Title: Ixodes ricinus A0A0K8RB29 (ATP synthase subunit d, mitochondrial)

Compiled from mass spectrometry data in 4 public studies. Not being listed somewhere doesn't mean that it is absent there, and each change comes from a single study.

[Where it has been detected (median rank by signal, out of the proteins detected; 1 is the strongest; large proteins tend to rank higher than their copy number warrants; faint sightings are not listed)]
midgut  rank 41 of 430 (3 studies, 30 to 62)
hemocytes  rank 32 of 220 (1 study)

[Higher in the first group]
midgut of adult female Ixodes ricinus ticks; 4 days after detachment vs unfed: 1.8x (n=3)

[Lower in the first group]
midgut of Ixodes ricinus nymphs; blood feeding vs serum feeding: 6.1x (n=3)